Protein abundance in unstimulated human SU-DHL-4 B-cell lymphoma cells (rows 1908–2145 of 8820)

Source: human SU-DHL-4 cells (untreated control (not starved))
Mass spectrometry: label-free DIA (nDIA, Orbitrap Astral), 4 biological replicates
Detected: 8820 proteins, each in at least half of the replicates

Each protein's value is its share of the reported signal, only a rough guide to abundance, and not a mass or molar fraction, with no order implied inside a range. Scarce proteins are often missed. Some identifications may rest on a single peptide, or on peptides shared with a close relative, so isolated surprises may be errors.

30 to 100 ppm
Acetoacetyl-CoA synthetase (AACS) [Q86V21]; ATP-binding cassette sub-family D member 3 (ABCD3) [P28288]; Palmitoyl-protein thioesterase ABHD10, mitochondrial (ABHD10) [Q9NUJ1]; Long-chain-fatty-acid--CoA ligase 4 (ACSL4) [O60488]; Acireductone dioxygenase (ADI1) [Q9BV57]; Arf-GAP with GTPase, ANK repeat and PH domain-containing protein 2 (AGAP2) [Q99490]; Arf-GAP domain and FG repeat-containing protein 1 (AGFG1) [P52594]; Aflatoxin B1 aldehyde reductase member 4 (AKR7L) [Q8NHP1]; Angiomotin-like protein 1 (AMOTL1) [Q8IY63]; AP-3 complex subunit beta-2 (AP3B2) [Q13367]; ADP-ribosylation factor GTPase-activating protein 2 (ARFGAP2) [Q8N6H7]; Brefeldin A-inhibited guanine nucleotide-exchange protein 1 (ARFGEF1) [Q9Y6D6]; Arfaptin-1 (ARFIP1) [P53367]; Rho GTPase-activating protein 17 (ARHGAP17) [Q68EM7]; Endoplasmic reticulum transmembrane helix translocase (ATP13A1) [Q9HD20]; Ribosome biogenesis protein BMS1 homolog (BMS1) [Q14692]; BRI3-binding protein (BRI3BP) [Q8WY22]; BRO1 domain-containing protein BROX (BROX) [Q5VW32]; Cyclin-K (CCNK) [O75909]; Leukocyte antigen CD37 (CD37) [P11049]; CD81 antigen (CD81) [P60033]; Parafibromin (CDC73) [Q6P1J9]; Cyclin-dependent kinase 6 (CDK6) [Q00534].
CCAAT/enhancer-binding protein zeta (CEBPZ) [Q03701]; Charged multivesicular body protein 6 (CHMP6) [Q96FZ7]; Chromatin accessibility complex protein 1 (CHRAC1) [Q9NRG0]; Clathrin light chain B (CLTB) [P09497]; Procollagen galactosyltransferase 1 (COLGALT1) [Q8NBJ5]; Cleavage and polyadenylation specificity factor subunit 2 (CPSF2) [Q9P2I0]; Beta/gamma crystallin domain-containing protein 1 (CRYBG1) [Q9Y4K1]; Cleavage stimulation factor subunit 3 (CSTF3) [Q12996]; Lariat debranching enzyme (DBR1) [Q9UK59]; Putative hydrolase DDAH2 (DDAH2) [O95865]; DENN domain-containing protein 2A (DENND2A) [Q9ULE3]; Density-regulated protein (DENR) [O43583]; Dihydrofolate reductase (DHFR) [P00374]; Disco-interacting protein 2 homolog B (DIP2B) [Q9P265]; DnaJ homolog subfamily C member 10 (DNAJC10) [Q8IXB1]; Dedicator of cytokinesis protein 2 (DOCK2) [Q92608]; Zinc finger protein ubi-d4 (DPF2) [Q92785]; 3-beta-hydroxysteroid-Delta(8),Delta(7)-isomerase (EBP) [Q15125]; Elongation factor 1-alpha 2 (EEF1A2) [Q05639]; Engulfment and cell motility protein 1 (ELMO1) [Q92556]; Exosome complex component MTR3 (EXOSC6) [Q5RKV6]; FAS-associated factor 2 (FAF2) [Q96CS3]; Fumarylacetoacetase (FAH) [P16930].
Fanconi anemia group I protein (FANCI) [Q9NVI1]; Fatty acyl-CoA reductase 1 (FAR1) [Q8WVX9]; F-box only protein 7 (FBXO7) [Q9Y3I1]; Fermitin family homolog 1 (FERMT1) [Q9BQL6]; Pre-mRNA 3'-end-processing factor FIP1 (FIP1L1) [Q6UN15]; Peptidyl-prolyl cis-trans isomerase FKBP11 (FKBP11) [Q9NYL4]; Forkhead box protein K1 (FOXK1) [P85037]; Ferritin heavy chain (FTH1) [P02794]; Far upstream element-binding protein 3 (FUBP3) [Q96I24]; Polypeptide N-acetylgalactosaminyltransferase 1 (GALNT1) [Q10472]; Transcriptional repressor p66-alpha (GATAD2A) [Q86YP4]; Golgi-specific brefeldin A-resistance guanine nucleotide exchange factor 1 (GBF1) [Q92538]; Gem-associated protein 5 (GEMIN5) [Q8TEQ6]; Growth hormone-inducible transmembrane protein (GHITM) [Q9H3K2]; Alpha-galactosidase A (GLA) [P06280]; Golgi apparatus protein 1 (GLG1) [Q92896]; Glutamine synthetase (GLUL) [P15104]; Bifunctional UDP-N-acetylglucosamine 2-epimerase/N-acetylmannosamine kinase (GNE) [Q9Y223]; Glucosamine-6-phosphate deaminase 1 (GNPDA1) [P46926]; GSK3B-interacting protein (GSKIP) [Q9P0R6]; Transcription initiation factor IIB (GTF2B) [Q00403]; General transcription factor IIF subunit 1 (GTF2F1) [P35269]; Histone H2AX (H2AX) [P16104].
Probable E3 ubiquitin-protein ligase HERC4 (HERC4) [Q5GLZ8]; Beta-hexosaminidase subunit beta (HEXB) [P07686]; Protein Hikeshi (HIKESHI) [Q53FT3]; HLA class I histocompatibility antigen, C alpha chain (HLA-C) [P10321]; Hydroxysteroid dehydrogenase-like protein 2 (HSDL2) [Q6YN16]; Immunoglobulin-binding protein 1 (IGBP1) [P78318]; Inosine-5'-monophosphate dehydrogenase 1 (IMPDH1) [P20839]; IST1 homolog (IST1) [P53990]; Inositol 1,4,5-trisphosphate-gated calcium channel ITPR2 (ITPR2) [Q14571]; Isovaleryl-CoA dehydrogenase, mitochondrial (IVD) [P26440]; Lysine-specific demethylase 3B (KDM3B) [Q7LBC6]; Kinesin-like protein KIF2C (KIF2C) [Q99661]; Kinesin light chain 2 (KLC2) [Q9H0B6]; Importin subunit alpha-6 (KPNA5) [O15131]; Ragulator complex protein LAMTOR2 (LAMTOR2) [Q9Y2Q5]; LanC-like protein 2 (LANCL2) [Q9NS86]; Ribosomal biogenesis protein LAS1L (LAS1L) [Q9Y4W2]; Large subunit GTPase 1 homolog (LSG1) [Q9H089]; U6 snRNA-associated Sm-like protein LSm1 (LSM1) [O15116]; Protein LSM12 (LSM12) [Q3MHD2]; Protein LSM14 homolog A (LSM14A) [Q8ND56]; U6 snRNA-associated Sm-like protein LSm7 (LSM7) [Q9UK45]; Luc7-like protein 3 (LUC7L3) [O95232].
Complex III assembly factor LYRM7 (LYRM7) [Q5U5X0]; Melanoma-associated antigen D2 (MAGED2) [Q9UNF1]; Protein MAK16 homolog (MAK16) [Q9BXY0]; Microtubule-associated protein 1S (MAP1S) [Q66K74]; Muscleblind-like protein 1 (MBNL1) [Q9NR56]; Methylcrotonoyl-CoA carboxylase beta chain, mitochondrial (MCCC2) [Q9HCC0]; NADP-dependent malic enzyme, mitochondrial (ME3) [Q16798]; Neprilysin (MME) [P08473]; Large ribosomal subunit protein bL21m (MRPL21) [Q7Z2W9]; Large ribosomal subunit protein mL37 (MRPL37) [Q9BZE1]; Large ribosomal subunit protein mL38 (MRPL38) [Q96DV4]; Large ribosomal subunit protein mL41 (MRPL41) [Q8IXM3]; Large ribosomal subunit protein mL45 (MRPL45) [Q9BRJ2]; Large ribosomal subunit protein mL46 (MRPL46) [Q9H2W6]; Large ribosomal subunit protein bL9m (MRPL9) [Q9BYD2]; Small ribosomal subunit protein mS31 (MRPS31) [Q92665]; Small ribosomal subunit protein mS34 (MRPS34) [P82930]; Ribosome-recycling factor, mitochondrial (MRRF) [Q96E11]; E3 ubiquitin-protein ligase MYCBP2 (MYCBP2) [O75592]; Unconventional myosin-IXa (MYO9A) [B2RTY4]; N-alpha-acetyltransferase 25, NatB auxiliary subunit (NAA25) [Q14CX7]; BOS complex subunit NCLN (NCLN) [Q969V3]; NADH dehydrogenase [ubiquinone] 1 alpha subcomplex assembly factor 2 (NDUFAF2) [Q8N183].
Cysteine desulfurase (NFS1) [Q9Y697]; NFU1 iron-sulfur cluster scaffold homolog, mitochondrial (NFU1) [Q9UMS0]; Nuclear transcription factor Y subunit gamma (NFYC) [Q13952]; RNA-binding protein NOB1 (NOB1) [Q9ULX3]; Nucleolar complex protein 4 homolog (NOC4L) [Q9BVI4]; Nucleolar protein 16 (NOP16) [Q9Y3C1]; Nuclear receptor-binding protein (NRBP1) [Q9UHY1]; Nardilysin (NRDC) [O43847]; Nurim (NRM) [Q8IXM6]; Cytosolic purine 5'-nucleotidase (NT5C2) [P49902]; NudC domain-containing protein 2 (NUDCD2) [Q8WVJ2]; Oxidized purine nucleoside triphosphate hydrolase (NUDT1) [P36639]; Nucleoporin p54 (NUP54) [Q7Z3B4]; UDP-N-acetylglucosamine--peptide N-acetylglucosaminyltransferase 110 kDa subunit (OGT) [O15294]; Oxysterol-binding protein-related protein 10 (OSBPL10) [Q9BXB5]; Oligosaccharyltransferase complex subunit OSTC (OSTC) [Q9NRP0]; Succinyl-CoA:3-ketoacid coenzyme A transferase 1, mitochondrial (OXCT1) [P55809]; Protein PALS2 (PALS2) [Q9NZW5]; Protein polybromo-1 (PBRM1) [Q86U86]; Procollagen C-endopeptidase enhancer 2 (PCOLCE2) [Q9UKZ9]; Choline-phosphate cytidylyltransferase B (PCYT1B) [Q9Y5K3]; Pyridoxal-dependent decarboxylase domain-containing protein 1 (PDXDC1) [Q6P996]; Chronophin (PDXP) [Q96GD0].
Glycerol-3-phosphate phosphatase (PGP) [A6NDG6]; Phosphatidylinositol transfer protein alpha isoform (PITPNA) [Q00169]; Presequence protease, mitochondrial (PITRM1) [Q5JRX3]; Serine/threonine-protein kinase N1 (PKN1) [Q16512]; Pleckstrin homology domain-containing family F member 2 (PLEKHF2) [Q9H8W4]; Pyridoxal phosphate homeostasis protein (PLPBP) [O94903]; Pleiotropic regulator 1 (PLRG1) [O43660]; Xaa-Arg dipeptidase (PM20D2) [Q8IYS1]; Phosphomannomutase 2 (PMM2) [O15305]; DNA-directed RNA polymerase II subunit RPB1 (POLR2A) [P24928]; DNA-directed RNA polymerase II subunit RPB3 (POLR2C) [P19387]; POU domain, class 2, transcription factor 1 (POU2F1) [P14859]; Serine/threonine-protein phosphatase PP1-gamma catalytic subunit (PPP1CC) [P36873]; Serine/threonine-protein phosphatase 2A 65 kDa regulatory subunit A beta isoform (PPP2R1B) [P30154]; Serine/threonine-protein phosphatase 2A 56 kDa regulatory subunit delta isoform (PPP2R5D) [Q14738]; Protein phosphatase 3 catalytic subunit alpha (PPP3CA) [Q08209]; Serine/threonine-protein phosphatase 4 catalytic subunit (PPP4C) [P60510]; Serine/threonine-protein phosphatase 4 regulatory subunit 1 (PPP4R1) [Q8TF05]; Serine/threonine-protein phosphatase 6 regulatory subunit 3 (PPP6R3) [Q5H9R7]; Prolyl endopeptidase (PREP) [P48147]; Phosphoribosyltransferase domain-containing protein 1 (PRTFDC1) [Q9NRG1]; Peroxiredoxin-like 2A (PRXL2A) [Q9BRX8]; 26S proteasome non-ATPase regulatory subunit 10 (PSMD10) [O75832].
Small ribosomal subunit protein mS39 (PTCD3) [Q96EY7]; Focal adhesion kinase 1 (PTK2) [Q05397]; Nicotinate-nucleotide pyrophosphorylase [carboxylating] (QPRT) [Q15274]; Guanine nucleotide exchange factor MSS4 (RABIF) [P47224]; mRNA export factor RAE1 (RAE1) [P78406]; Ras-related protein Rap-1A (RAP1A) [P62834]; Ras-related protein Rap-2b (RAP2B) [P61225]; Splicing factor 45 (RBM17) [Q96I25]; Replication factor C subunit 1 (RFC1) [P35251]; Ribonuclease H2 subunit C (RNASEH2C) [Q8TDP1]; Ribose-5-phosphate isomerase (RPIA) [P49247]; Ribonuclease P protein subunit p30 (RPP30) [P78346]; Ribonucleoside-diphosphate reductase subunit M2 B (RRM2B) [Q7LG56]; U3 small nucleolar RNA-interacting protein 2 (RRP9) [O43818]; Histone deacetylase complex subunit SAP18 (SAP18) [O00422]; U4/U6.U5 tri-snRNP-associated protein 1 (SART1) [O43290]; Secretory carrier-associated membrane protein 2 (SCAMP2) [O15127]; Protein transport protein Sec23B (SEC23B) [Q15437]; Nucleoporin SEH1 (SEH1L) [Q96EE3]; Serpin B8 (SERPINB8) [P50452]; Serine hydroxymethyltransferase, cytosolic (SHMT1) [P34896]; Paired amphipathic helix protein Sin3a (SIN3A) [Q96ST3]; Signaling threshold-regulating transmembrane adapter 1 (SIT1) [Q9Y3P8].
Homeobox protein SIX5 (SIX5) [Q8N196]; Neutral amino acid transporter A (SLC1A4) [P43007]; Mothers against decapentaplegic homolog 9 (SMAD9) [O15198]; SWI/SNF-related matrix-associated actin-dependent regulator of chromatin subfamily E member 1 (SMARCE1) [Q969G3]; Synaptosomal-associated protein 29 (SNAP29) [O95721]; Sorting nexin-6 (SNX6) [Q9UNH7]; Superoxide dismutase [Mn], mitochondrial (SOD2) [P04179]; Sortilin-related receptor (SORL1) [Q92673]; Nuclear body protein SP140-like protein (SP140L) [Q9H930]; Sperm-associated antigen 7 (SPAG7) [O75391]; Leukosialin (SPN) [P16150]; SPRY domain-containing protein 4 (SPRYD4) [Q8WW59]; Signal recognition particle receptor subunit alpha (SRPRA) [P08240]; Cohesin subunit SA-2 (STAG2) [Q8N3U4]; Double-stranded RNA-binding protein Staufen homolog 1 (STAU1) [O95793]; Serine/threonine-protein kinase 26 (STK26) [Q9P289]; Serine/threonine-protein kinase 4 (STK4) [Q13043]; Syntaxin-12 (STX12) [Q86Y82]; SURP and G-patch domain-containing protein 2 (SUGP2) [Q8IX01]; Transcription elongation factor SPT5 (SUPT5H) [O00267]; Synapse-associated protein 1 (SYAP1) [Q96A49]; Transcription elongation factor A protein 2 (TCEA2) [Q15560]; Telomeric repeat-binding factor 2 (TERF2) [Q15554].
THO complex subunit 3 (THOC3) [Q96J01]; Thimet oligopeptidase (THOP1) [P52888]; THUMP domain-containing protein 1 (THUMPD1) [Q9NXG2]; Triokinase/FMN cyclase (TKFC) [Q3LXA3]; Transmembrane 9 superfamily member 4 (TM9SF4) [Q92544]; Transmembrane emp24 domain-containing protein 2 (TMED2) [Q15363]; Mitochondrial import receptor subunit TOM20 homolog (TOMM20) [Q15388]; Mitochondrial import receptor subunit TOM5 homolog (TOMM5) [Q8N4H5]; Mitochondrial import receptor subunit TOM70 (TOMM70) [O94826]; Trafficking protein particle complex subunit 1 (TRAPPC1) [Q9Y5R8]; Telomerase RNA component interacting RNase (TRIR) [Q9BQ61]; Translin-associated protein X (TSNAX) [Q99598]; Thioredoxin, mitochondrial (TXN2) [Q99757]; Thymidylate synthase (TYMS) [P04818]; Ubiquitin-conjugating enzyme E2 E1 (UBE2E1) [P51965]; Cytochrome b-c1 complex subunit 8 (UQCRQ) [O14949]; Uroporphyrinogen decarboxylase (UROD) [P06132]; Ubiquitin carboxyl-terminal hydrolase 11 (USP11) [P51784]; Ubiquitin carboxyl-terminal hydrolase 9X (USP9X) [Q93008]; U3 small nucleolar RNA-associated protein 15 homolog (UTP15) [Q8TED0]; U3 small nucleolar RNA-associated protein 18 homolog (UTP18) [Q9Y5J1]; Deubiquitinating protein VCPIP1 (VCPIP1) [Q96JH7]; Vacuolar protein sorting-associated protein 29 (VPS29) [Q9UBQ0].
WD repeat-containing protein 36 (WDR36) [Q8NI36]; Serine/threonine-protein kinase WNK1 (WNK1) [Q9H4A3]; DNA repair protein XRCC1 (XRCC1) [P18887]; ATP-dependent zinc metalloprotease YME1L1 (YME1L1) [Q96TA2]; YTH domain-containing family protein 2 (YTHDF2) [Q9Y5A9]; Zinc finger CCCH domain-containing protein 11A (ZC3H11A) [O75152]; Zinc finger CCCH domain-containing protein 14 (ZC3H14) [Q6PJT7]; CAAX prenyl protease 1 homolog (ZMPSTE24) [O75844].